**5alpha-Pregnane-diol disulfate**

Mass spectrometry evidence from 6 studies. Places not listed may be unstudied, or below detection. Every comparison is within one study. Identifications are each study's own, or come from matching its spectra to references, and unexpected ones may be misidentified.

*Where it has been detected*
blood plasma (Homo sapiens) — 5 studies
urine (Homo sapiens) — 1 study
feces (microbial community with Homo sapiens) — 1 study